**THO1 – Protein THO1, Saccharomyces cerevisiae**

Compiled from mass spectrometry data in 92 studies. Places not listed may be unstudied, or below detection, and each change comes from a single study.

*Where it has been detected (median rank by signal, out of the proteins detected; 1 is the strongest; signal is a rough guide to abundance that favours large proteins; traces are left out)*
  colonies [no. 660 of 2500 (1 study)]
  cultured cells [no. 800 of 3000 (81 studies, middle half 620 to 1100)]
  meiotic cells [no. 1100 of 2600 (1 study)]

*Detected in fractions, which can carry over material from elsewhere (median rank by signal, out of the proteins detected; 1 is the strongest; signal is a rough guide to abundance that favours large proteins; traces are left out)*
  cultured cells, 78,000 g pellet [no. 500 of 2800 (1 study)]
  cultured cells, soluble fraction [no. 700 of 2700 (1 study)]

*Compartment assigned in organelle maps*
  nucleus [yeast cells]

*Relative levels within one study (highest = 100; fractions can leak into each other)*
  fractions of cultured cells: crude membranes 100, whole 74, ER membranes, Rtn1 immunoisolation 27, carbonate-washed membranes 8
  fractions of cultured cells: 30 kDa filter retentate 100, 50 kDa filter retentate 81, 100 kDa filter retentate 41
  fractions of cultured cells: 78,000 g pellet 100, 24,000 g pellet 38, cytosol 31, 1,000 g pellet 25, down to 6,000 g pellet 13

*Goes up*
  46 °C for 10 min vs 25 °C [soluble fraction of Saccharomyces cerevisiae cultures]: 1.8-fold (n=3)
  nitrogen limitation (C/N 30) vs carbon limitation [Saccharomyces cerevisiae chemostat cultures at dilution rate 0.2 per hour]: 1.6-fold (n=2)
  nitrogen limitation (C/N 50) vs carbon limitation [Saccharomyces cerevisiae chemostat cultures at dilution rate 0.2 per hour]: 2-fold (n=2)
  prior heat shock vs no heat shock, 1 h glucose starvation [haploid Saccharomyces cerevisiae cells grown in SCD medium]: 2.2-fold (n=4)

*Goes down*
  37 °C for 30 min then recovery at 25 °C vs 25 °C [soluble fraction of Saccharomyces cerevisiae cultures]: 1.9-fold (n=3)
  42 °C for 60 min vs 25 °C, Hsf1-depleted Msn2/4-deleted cells [Saccharomyces cerevisiae cells]: 7.2-fold (n=3)
  Hsf1 depletion with Msn2/Msn4 deletion vs wild type, at 37 °C for 60 min [Saccharomyces cerevisiae cells]: 2-fold (n=3)
  Hsf1 depletion with Msn2/Msn4 deletion vs control strain, at 37 °C for 30 min [Saccharomyces cerevisiae anchor-away strain cells]: 1.6-fold (n=3)
  Hsf1 depletion with Msn2/Msn4 deletion vs control strain, at 42 °C for 30 min [Saccharomyces cerevisiae anchor-away strain cells]: 1.5-fold (n=3)
  spe1 deletion vs wild type, both under 6 h nitrogen starvation [Saccharomyces cerevisiae BY4741 yeast cells]: 2.2-fold (n=4)

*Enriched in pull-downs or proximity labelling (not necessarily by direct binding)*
  TurboID-V5-Rts3 vs TurboID-V5-Envy [streptavidin pull-downs from biotin-labelled Saccharomyces cerevisiae cells treated with rapamycin (200 ng/ml, 30 min)]: 2.2-fold (n=3)
  TurboID-V5-Rts3 vs NLS-TurboID-V5-Envy [streptavidin pull-downs from biotin-labelled Saccharomyces cerevisiae cells treated with rapamycin (200 ng/ml, 30 min)]: 2.1-fold (n=3)

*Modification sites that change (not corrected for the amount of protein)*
  S22 phosphorylation (P40040): 8 days of starvation vs exponential growth, both untreated [Saccharomyces cerevisiae cells grown in SD medium]: 6.1-fold higher (n=3)
  S22 phosphorylation (P40040): starvation vs exponential growth [Saccharomyces cerevisiae BY4741 cells]: 3.9-fold higher (n=2)
  S48 phosphorylation (P40040): starvation vs exponential growth [Saccharomyces cerevisiae BY4741 cells]: 22-fold higher (n=2)
  S68 phosphorylation (P40040): nocodazole mitotic arrest (90 min) vs early S-phase (30 min) after release from G1 [W303 Saccharomyces cerevisiae cells synchronized in G1 with alpha factor and released]: 1.8-fold higher (n=3)
  S68 phosphorylation (P40040): nitrogen starvation vs exponential growth, wild type [Saccharomyces cerevisiae wild-type cells grown in synthetic dextrose complete medium]: 1.6-fold lower (n=6)
  S78 phosphorylation (P40040): starvation vs exponential growth [Saccharomyces cerevisiae BY4741 cells]: 33-fold higher (n=2)